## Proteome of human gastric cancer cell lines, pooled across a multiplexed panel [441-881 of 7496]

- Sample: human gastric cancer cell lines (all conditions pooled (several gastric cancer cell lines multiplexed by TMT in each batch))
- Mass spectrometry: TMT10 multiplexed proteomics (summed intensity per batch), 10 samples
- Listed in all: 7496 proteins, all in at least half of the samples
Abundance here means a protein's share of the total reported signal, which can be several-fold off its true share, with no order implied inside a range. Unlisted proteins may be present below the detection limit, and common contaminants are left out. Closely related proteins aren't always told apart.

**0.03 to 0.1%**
symbol	name
ACTR3	Actin-related protein 3
ALDH2	Aldehyde dehydrogenase, mitochondrial
ALDH3A1	Aldehyde dehydrogenase, dimeric NADP-preferring
ALYREF	THO complex subunit 4
ARF1/ARF3	ADP-ribosylation factor 1
ARF4	ADP-ribosylation factor 4
ATAD3B	ATPase family AAA domain-containing protein 3B
ATP1B1	Sodium/potassium-transporting ATPase subunit beta-1
ATP5PD	ATP synthase peripheral stalk subunit d, mitochondrial
BAZ1B	Tyrosine-protein kinase BAZ1B
BSG	Basigin
CAPRIN1	Caprin-1
CAPZB	F-actin-capping protein subunit beta
CAV1	Caveolin-1
CCAR2	Cell cycle and apoptosis regulator protein 2
CKMT1A	Creatine kinase U-type, mitochondrial
COPB1	Coatomer subunit beta
COPB2	Coatomer subunit beta'
CORO1C	Coronin-1C
COX5A	Cytochrome c oxidase subunit 5A, mitochondrial
COX6B1	Cytochrome c oxidase subunit 6B1
CYCS	Cytochrome c
DDOST	Dolichyl-diphosphooligosaccharide--protein glycosyltransferase 48 kDa subunit
DDX1	ATP-dependent RNA helicase DDX1
DDX46	Probable ATP-dependent RNA helicase DDX46
DLST	Dihydrolipoyllysine-residue succinyltransferase component of 2-oxoglutarate dehydrogenase complex, mitochondrial
DPYSL2	Dihydropyrimidinase-related protein 2
ECH1	Delta(3,5)-Delta(2,4)-dienoyl-CoA isomerase, mitochondrial
EIF2S2	Eukaryotic translation initiation factor 2 subunit 2
EIF3B	Eukaryotic translation initiation factor 3 subunit B
EIF3C/EIF3CL	Eukaryotic translation initiation factor 3 subunit C
EIF4A3	Eukaryotic initiation factor 4A-III
EIF6	Eukaryotic translation initiation factor 6
ELAVL1	ELAV-like protein 1
EPB41L2	Band 4.1-like protein 2
ERP44	Endoplasmic reticulum resident protein 44
ESYT1	Extended synaptotagmin-1
G6PD	Glucose-6-phosphate 1-dehydrogenase
GNB2	Guanine nucleotide-binding protein G(I)/G(S)/G(T) subunit beta-2
H2AZ2/H2AZ1	Histone H2A.V
HK1	Hexokinase-1
HMGB2	High mobility group protein B2
HNRNPH3	Heterogeneous nuclear ribonucleoprotein H3
HNRNPUL1	Heterogeneous nuclear ribonucleoprotein U-like protein 1
IPO5	Importin-5
KIF5B	Kinesin-1 heavy chain
LASP1	LIM and SH3 domain protein 1
MARCKS	Myristoylated alanine-rich C-kinase substrate
MARS1	Methionine--tRNA ligase, cytoplasmic
MLEC	Malectin
MYBBP1A	Myb-binding protein 1A
NAT10	RNA cytidine acetyltransferase
NOP58	Nucleolar protein 58
NPEPPS	Puromycin-sensitive aminopeptidase
NQO1	NAD(P)H dehydrogenase [quinone] 1
NUDC	Nuclear migration protein nudC
OLA1	Obg-like ATPase 1
PAICS	Bifunctional phosphoribosylaminoimidazole carboxylase/phosphoribosylaminoimidazole succinocarboxamide synthetase
PIGR	Polymeric immunoglobulin receptor
PLS3	Plastin-3
PPP2R1A	Serine/threonine-protein phosphatase 2A 65 kDa regulatory subunit A alpha isoform
PSMA1	Proteasome subunit alpha type-1
PSMA5	Proteasome subunit alpha type-5
PSMA7	Proteasome subunit alpha type-7
PSMC1	26S proteasome regulatory subunit 4
PSMC2	26S proteasome regulatory subunit 7
PSMC3	26S proteasome regulatory subunit 6A
PSMC4	26S proteasome regulatory subunit 6B
PSMD1	26S proteasome non-ATPase regulatory subunit 1
PSME1	Proteasome activator complex subunit 1
PUF60	Poly(U)-binding-splicing factor PUF60
RBBP7	Histone-binding protein RBBP7
RPL14	Large ribosomal subunit protein eL14
RPL22	Large ribosomal subunit protein eL22
RPL30	Large ribosomal subunit protein eL30
RPL37	Large ribosomal subunit protein eL37
RPS21	Small ribosomal subunit protein eS21
RPS26/RPS26P11	Small ribosomal subunit protein eS26
RUVBL1	RuvB-like 1
RUVBL2	RuvB-like 2
S100P	Protein S100-P
SCP2	Sterol carrier protein 2
SDHA	Succinate dehydrogenase [ubiquinone] flavoprotein subunit, mitochondrial
SMARCA5	SWI/SNF-related matrix-associated actin-dependent regulator of chromatin subfamily A member 5
SRRT	Serrate RNA effector molecule homolog
SRSF2	Serine/arginine-rich splicing factor 2
SRSF4	Serine/arginine-rich splicing factor 4
SSBP1	Single-stranded DNA-binding protein, mitochondrial
SSRP1	FACT complex subunit SSRP1
TAF15	TATA-binding protein-associated factor 2N
TARS1	Threonine--tRNA ligase 1, cytoplasmic
TMED10	Transmembrane emp24 domain-containing protein 10
TOP2A	DNA topoisomerase 2-alpha
TOP2B	DNA topoisomerase 2-beta
TRAPPC9	Trafficking protein particle complex subunit 9
TXNDC5	Thioredoxin domain-containing protein 5
U2AF2	Splicing factor U2AF 65 kDa subunit
UBE2V1	Ubiquitin-conjugating enzyme E2 variant 1
UGDH	UDP-glucose 6-dehydrogenase
VARS1	Valine--tRNA ligase
VDAC3	Non-selective voltage-gated ion channel VDAC3
VIL1	Villin-1
WDR1	WD repeat-containing protein 1
YARS1	Tyrosine--tRNA ligase, cytoplasmic

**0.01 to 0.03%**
gene	name
ABCE1	ATP-binding cassette sub-family E member 1
ACIN1	Apoptotic chromatin condensation inducer in the nucleus
ACSL3	Fatty acid CoA ligase Acsl3
ACTR2	Actin-related protein 2
ADH5	Alcohol dehydrogenase class-3
AFG3L2	Mitochondrial inner membrane m-AAA protease component AFG3L2
AGPS	Alkyldihydroxyacetonephosphate synthase, peroxisomal
AHSA1	Activator of 90 kDa heat shock protein ATPase homolog 1
AIFM1	Apoptosis-inducing factor 1, mitochondrial
AIMP1	Aminoacyl tRNA synthase complex-interacting multifunctional protein 1
AKR1B1	Aldo-keto reductase family 1 member B1
ALDH3A2	Aldehyde dehydrogenase family 3 member A2
ALDH7A1	Alpha-aminoadipic semialdehyde dehydrogenase
ALDOC	Fructose-bisphosphate aldolase C
ALPP	Alkaline phosphatase, placental type
ANP32B	Acidic leucine-rich nuclear phosphoprotein 32 family member B
ANXA11	Annexin A11
ANXA3	Annexin A3
AP2A1	AP-2 complex subunit alpha-1
APEX1	DNA repair nuclease/redox regulator APEX1
API5	Apoptosis inhibitor 5
APMAP	Adipocyte plasma membrane-associated protein
ARCN1	Coatomer subunit delta
ARHGAP1	Rho GTPase-activating protein 1
ARPC2	Actin-related protein 2/3 complex subunit 2
ARPC4	Actin-related protein 2/3 complex subunit 4
ASPH	Aspartyl/asparaginyl beta-hydroxylase
ASS1	Argininosuccinate synthase
ATL3	Atlastin-3
ATP5F1C	ATP synthase F(1) complex subunit gamma, mitochondrial
ATP5IF1	ATPase inhibitor, mitochondrial
ATP5PB	ATP synthase peripheral stalk subunit b, mitochondrial
BCLAF1	Bcl-2-associated transcription factor 1
BUB3	Mitotic checkpoint protein BUB3
BZW1	eIF5-mimic protein 2
BZW2	eIF5-mimic protein 1
CA2	Carbonic anhydrase 2
CACYBP	Calcyclin-binding protein
CAD	Multifunctional protein CAD
CAPG	Macrophage-capping protein
CAPN1	Calpain-1 catalytic subunit
CAPZA1	F-actin-capping protein subunit alpha-1
CAPZA2	F-actin-capping protein subunit alpha-2
CAST	Calpastatin
CAT	Catalase
CAVIN1	Caveolae-associated protein 1
CBR1	Carbonyl reductase [NADPH] 1
CCDC47	PAT complex subunit CCDC47
CD59	CD59 glycoprotein
CD9	CD9 antigen
CDC37	Hsp90 co-chaperone Cdc37
CDC42	Cell division control protein 42 homolog
CDC5L	Cell division cycle 5-like protein
CDH1	Cadherin-1
CHCHD3	MICOS complex subunit MIC19
CHMP4B	Charged multivesicular body protein 4b
CKAP5	Cytoskeleton-associated protein 5
CLTA	Clathrin light chain A
CNDP2	Cytosolic non-specific dipeptidase
COPG1	Coatomer subunit gamma-1
CORO1B	Coronin-1B
COTL1	Coactosin-like protein
COX6C	Cytochrome c oxidase subunit 6C
CPT1A	Carnitine O-palmitoyltransferase 1, liver isoform
CRIP1	Cysteine-rich protein 1
CSNK2A1/CSNK2A3	Casein kinase II subunit alpha
CSTB	Cystatin-B
CTNNB1	Catenin beta-1
CTSB	Cathepsin B
CYB5B	Cytochrome b5 type B
CYB5R3	NADH-cytochrome b5 reductase 3
CYC1	Cytochrome c1, heme protein, mitochondrial
CYFIP1	Cytoplasmic FMR1-interacting protein 1
DBI	Acyl-CoA-binding protein
DDX42	ATP-dependent RNA helicase DDX42
DDX6	Probable ATP-dependent RNA helicase DDX6
DECR1	2,4-dienoyl-CoA reductase [(3E)-enoyl-CoA-producing], mitochondrial
DEK	Protein DEK
DKC1	H/ACA ribonucleoprotein complex subunit DKC1
DLAT	Dihydrolipoyllysine-residue acetyltransferase component of pyruvate dehydrogenase complex, mitochondrial
DNAJA1	DnaJ homolog subfamily A member 1
DNAJA2	DnaJ homolog subfamily A member 2
DNMT1	DNA (cytosine-5)-methyltransferase 1
DPP3	Dipeptidyl peptidase 3
DSG2	Desmoglein-2
DSTN	Destrin
DYNLL1	Dynein light chain 1, cytoplasmic
EBNA1BP2	Probable rRNA-processing protein EBP2
ECI1	Enoyl-CoA delta isomerase 1, mitochondrial
EEA1	Early endosome antigen 1
EFHD2	EF-hand domain-containing protein D2
EIF3D	Eukaryotic translation initiation factor 3 subunit D
EIF3G	Eukaryotic translation initiation factor 3 subunit G
EIF3I	Eukaryotic translation initiation factor 3 subunit I
EIF3L	Eukaryotic translation initiation factor 3 subunit L
EIF4G2	Eukaryotic translation initiation factor 4 gamma 2
EIF4H	Eukaryotic translation initiation factor 4H
EIF5	Eukaryotic translation initiation factor 5
EIF5B	Eukaryotic translation initiation factor 5B
ELOB	Elongin-B
EMD	Emerin
EPHA2	Ephrin type-A receptor 2
ERLIN2	Erlin-2
ERO1A	ERO1-like protein alpha
FARSB	Phenylalanine--tRNA ligase beta subunit
FCGBP	IgGFc-binding protein
FEN1	Flap endonuclease 1
FN1	Fibronectin
FTSJ3	pre-rRNA 2'-O-ribose RNA methyltransferase FTSJ3
FUBP3	Far upstream element-binding protein 3
GFM1	Elongation factor G, mitochondrial
GLG1	Golgi apparatus protein 1
GLO1	Lactoylglutathione lyase
GMDS	GDP-mannose 4,6 dehydratase
GMPS	GMP synthase [glutamine-hydrolyzing]
GOLGB1	Golgin subfamily B member 1
GOT1	Aspartate aminotransferase, cytoplasmic
GPD2	Glycerol-3-phosphate dehydrogenase, mitochondrial
GRPEL1	GrpE protein homolog 1, mitochondrial
GSN	Gelsolin
GSPT1	Eukaryotic peptide chain release factor GTP-binding subunit ERF3A
GSR	Glutathione reductase, mitochondrial
GSTK1	Glutathione S-transferase kappa 1
GSTO1	Glutathione S-transferase omega-1
GTPBP4	GTP-binding protein 4
H1-10	Histone H1.10
HADH	Hydroxyacyl-coenzyme A dehydrogenase, mitochondrial
HCFC1	Host cell factor 1
HDAC1	Histone deacetylase 1
HEATR1	HEAT repeat-containing protein 1
HEXB	Beta-hexosaminidase subunit beta
HLA-A	HLA class I histocompatibility antigen, A alpha chain
HMGB3	High mobility group protein B3
HNRNPAB	Heterogeneous nuclear ribonucleoprotein A/B
HP1BP3	Heterochromatin protein 1-binding protein 3
HSD17B12	Very-long-chain 3-oxoacyl-CoA reductase
HUWE1	E3 ubiquitin-protein ligase HUWE1
IARS2	Isoleucine--tRNA ligase, mitochondrial
IDH3A	Isocitrate dehydrogenase [NAD] subunit alpha, mitochondrial
IGF2BP3	Insulin-like growth factor 2 mRNA-binding protein 3
IGF2R	Cation-independent mannose-6-phosphate receptor
IPO7	Importin-7
ITGA6	Integrin alpha-6
ITPR3	Inositol 1,4,5-trisphosphate-gated calcium channel ITPR3
KPNA2	Importin subunit alpha-1
LAMP1	Lysosome-associated membrane glycoprotein 1
LAP3	Cytosol aminopeptidase
LARS1	Leucine--tRNA ligase, cytoplasmic
LETM1	Mitochondrial proton/calcium exchanger protein
LMAN1	Protein ERGIC-53
LMAN2	Vesicular integral-membrane protein VIP36
LMO7	LIM domain only protein 7
LONP1	Lon protease homolog, mitochondrial
LTA4H	Leukotriene A-4 hydrolase
LUC7L2	Putative RNA-binding protein Luc7-like 2
LYZ	Lysozyme C
MAN2C1	Alpha-mannosidase 2C1
MANF	Mesencephalic astrocyte-derived neurotrophic factor
MAPRE1	Microtubule-associated protein RP/EB family member 1
MAT2A	S-adenosylmethionine synthase isoform type-2
MCM2	DNA replication licensing factor MCM2
MRPL12	Large ribosomal subunit protein bL12m
MSN	Moesin
MT-CO2	Cytochrome c oxidase subunit 2
MTA2	Metastasis-associated protein MTA2
MTDH	Protein LYRIC
MTREX	Exosome RNA helicase MTR4
MYL6B	Myosin light chain 6B
MYO1C	Unconventional myosin-Ic
MYO6	Unconventional myosin-VI
NAA15	N-alpha-acetyltransferase 15, NatA auxiliary subunit
NACA	Nascent polypeptide-associated complex subunit alpha, muscle-specific form
NAMPT	Nicotinamide phosphoribosyltransferase
NAP1L1	Nucleosome assembly protein 1-like 1
NARS1	Asparagine--tRNA ligase, cytoplasmic
NDUFA4	Cytochrome c oxidase subunit NDUFA4
NDUFS1	NADH-ubiquinone oxidoreductase 75 kDa subunit, mitochondrial
NDUFS3	NADH dehydrogenase [ubiquinone] iron-sulfur protein 3, mitochondrial
NHERF1	Na(+)/H(+) exchange regulatory cofactor NHE-RF1
NIBAN2	Protein Niban 2
NME1	Nucleoside diphosphate kinase A
NNT	NAD(P) transhydrogenase, mitochondrial
NOMO2	BOS complex subunit NOMO2
NOP2	28S rRNA (cytosine(4447)-C(5))-methyltransferase
NPC2	NPC intracellular cholesterol transporter 2
NSF	Vesicle-fusing ATPase
NSUN2	RNA cytosine C(5)-methyltransferase NSUN2
NUCB1	Nucleobindin-1
NUP205	Nuclear pore complex protein Nup205
NUP93	Nuclear pore complex protein Nup93
OAT	Ornithine aminotransferase, mitochondrial
OGDH	2-oxoglutarate dehydrogenase complex component E1
OPA1	Dynamin-like GTPase OPA1, mitochondrial
P4HA1	Prolyl 4-hydroxylase subunit alpha-1
PCK2	Phosphoenolpyruvate carboxykinase [GTP], mitochondrial
PDCD11	Protein RRP5 homolog
PDHA1	Pyruvate dehydrogenase E1 component subunit alpha, somatic form, mitochondrial
PDS5A	Sister chromatid cohesion protein PDS5 homolog A
PFKP	ATP-dependent 6-phosphofructokinase, platelet type
PGAM5	Serine/threonine-protein phosphatase PGAM5, mitochondrial
PGM1	Phosphoglucomutase-1
PGRMC2	Membrane-associated progesterone receptor component 2
PHGDH	D-3-phosphoglycerate dehydrogenase
PITRM1	Presequence protease, mitochondrial
PKP2	Plakophilin-2
PKP3	Plakophilin-3
PLIN3	Perilipin-3
PLS1	Plastin-1
PMPCB	Mitochondrial-processing peptidase subunit beta
PNN	Pinin
PNPT1	Polyribonucleotide nucleotidyltransferase 1, mitochondrial
PPA2	Inorganic pyrophosphatase 2, mitochondrial
PPL	Periplakin
PPM1G	Protein phosphatase 1G
PRMT1	Protein arginine N-methyltransferase 1
PRPF40A	Pre-mRNA-processing factor 40 homolog A
PRPF6	Pre-mRNA-processing factor 6
PSIP1	PC4 and SFRS1-interacting protein
PSMA2	Proteasome subunit alpha type-2
PSMA3	Proteasome subunit alpha type-3
PSMA4	Proteasome subunit alpha type-4
PSMA6	Proteasome subunit alpha type-6
PSMB1	Proteasome subunit beta type-1
PSMC5	26S proteasome regulatory subunit 8
PSMC6	26S proteasome regulatory subunit 10B
PSMD11	26S proteasome non-ATPase regulatory subunit 11
PSMD13	26S proteasome non-ATPase regulatory subunit 13
PSMD3	26S proteasome non-ATPase regulatory subunit 3
PSME2	Proteasome activator complex subunit 2
PSME3	Proteasome activator complex subunit 3
PSPC1	Paraspeckle component 1
PTPN1	Tyrosine-protein phosphatase non-receptor type 1
QARS1	Glutamine--tRNA ligase
RAB1A	Ras-related protein Rab-1A
RAB2A	Ras-related protein Rab-2A
RAB5C	Ras-related protein Rab-5C
RAB6A	Ras-related protein Rab-6A
RAC1/RAC3	Ras-related C3 botulinum toxin substrate 1
RAD23B	UV excision repair protein RAD23 homolog B
RAD50	DNA repair protein RAD50
RANBP1	Ran-specific GTPase-activating protein
RANGAP1	Ran GTPase-activating protein 1
RAP1B/RAP1BL	Ras-related protein Rap-1b
RBM39	RNA-binding protein 39
RCC1	Regulator of chromosome condensation
RCC2	Protein RCC2
RCN2	Reticulocalbin-2
RHOA	Transforming protein RhoA
RNH1	Ribonuclease inhibitor
RPL36	Large ribosomal subunit protein eL36
RPL36A	Large ribosomal subunit protein eL42
RPL37A	Large ribosomal subunit protein eL43
RPL38	Large ribosomal subunit protein eL38
RPS15	Small ribosomal subunit protein uS19
RPS24	Small ribosomal subunit protein eS24
RPS27	Small ribosomal subunit protein eS27
RPS28	Small ribosomal subunit protein eS28
RRP12	RRP12-like protein
RTCB	RNA-splicing ligase RtcB homolog
RTRAF	RNA transcription, translation and transport factor protein
SAE1	SUMO-activating enzyme subunit 1
SAP18	Histone deacetylase complex subunit SAP18
SARNP	SAP domain-containing ribonucleoprotein
SDHB	Succinate dehydrogenase [ubiquinone] iron-sulfur subunit, mitochondrial
SEC22B	Vesicle-trafficking protein SEC22b
SEC61A1	Protein transport protein Sec61 subunit alpha isoform 1
SEPTIN2	Septin-2
SEPTIN7	Septin-7
SEPTIN9	Septin-9
SERPINB5	Serpin B5
SF1	Splicing factor 1
SF3A3	Splicing factor 3A subunit 3
SFXN1	Sideroflexin-1
SLC1A5	Neutral amino acid transporter B(0)
SLC25A13	Electrogenic aspartate/glutamate antiporter SLC25A13, mitochondrial
SLC25A24	Mitochondrial adenyl nucleotide antiporter SLC25A24
SLC2A1	Solute carrier family 2, facilitated glucose transporter member 1
SLIRP	SRA stem-loop-interacting RNA-binding protein, mitochondrial
SMARCC2	SWI/SNF complex subunit SMARCC2
SNRPA1	U2 small nuclear ribonucleoprotein A'
SNRPB/SNRPN	Small nuclear ribonucleoprotein-associated proteins B and B'
SNRPD3	Small nuclear ribonucleoprotein Sm D3
SNRPG/SNRPGP15	Small nuclear ribonucleoprotein G
SNU13	NHP2-like protein 1
SOD2	Superoxide dismutase [Mn], mitochondrial
SON	Protein SON
SQOR	Sulfide:quinone oxidoreductase, mitochondrial
SQSTM1	Sequestosome-1
SRI	Sorcin
SRP14	Signal recognition particle 14 kDa protein
SRP9	Signal recognition particle 9 kDa protein
SRPRB	Signal recognition particle receptor subunit beta
SRSF6	Serine/arginine-rich splicing factor 6
SRSF9	Serine/arginine-rich splicing factor 9
ST13/ST13P5	Hsc70-interacting protein
STMN1	Stathmin
STOML2	Stomatin-like protein 2, mitochondrial
STRAP	Serine-threonine kinase receptor-associated protein
STT3A	Dolichyl-diphosphooligosaccharide--protein glycosyltransferase subunit STT3A
SUCLA2	Succinate--CoA ligase [ADP-forming] subunit beta, mitochondrial
SUCLG1	Succinate--CoA ligase [ADP/GDP-forming] subunit alpha, mitochondrial
SUCLG2	Succinate--CoA ligase [GDP-forming] subunit beta, mitochondrial
SUMO2/SUMO4	Small ubiquitin-related modifier 2
TECR	Very-long-chain enoyl-CoA reductase
TES	Testin
TFAM	Transcription factor A, mitochondrial
TGM2	Protein-glutamine gamma-glutamyltransferase 2
TJP1	Tight junction protein 1
TJP2	Tight junction protein 2
TM9SF2	Transmembrane 9 superfamily member 2
TMED9	Transmembrane emp24 domain-containing protein 9
TMOD3	Tropomodulin-3
TMSB10	Thymosin beta-10
TOMM40	Mitochondrial import receptor subunit TOM40 homolog
TPD52L2	Tumor protein D54
TPT1	Translationally-controlled tumor protein
TRIM25	E3 ubiquitin/ISG15 ligase TRIM25
TXNRD1	Thioredoxin reductase 1, cytoplasmic
U2SURP	U2 snRNP-associated SURP motif-containing protein
UBA2	SUMO-activating enzyme subunit 2
UBE2L3/UBE2L5	Ubiquitin-conjugating enzyme E2 L3
UBE2M	NEDD8-conjugating enzyme Ubc12
UBE2N	Ubiquitin-conjugating enzyme E2 N
UBTF	Nucleolar transcription factor 1
UFL1	E3 UFM1-protein ligase 1
UGGT1	UDP-glucose:glycoprotein glucosyltransferase 1
UGP2	UTP--glucose-1-phosphate uridylyltransferase
UPF1	Regulator of nonsense transcripts 1
UQCRFS1/UQCRFS1P1	Cytochrome b-c1 complex subunit Rieske, mitochondrial
USO1	General vesicular transport factor p115
USP14	Ubiquitin carboxyl-terminal hydrolase 14
USP7	Ubiquitin carboxyl-terminal hydrolase 7
VAPB	Vesicle-associated membrane protein-associated protein B/C
VPS35	Vacuolar protein sorting-associated protein 35
WDR11	WD repeat-containing protein 11
XRN2	5'-3' exoribonuclease 2
YWHAH	14-3-3 protein eta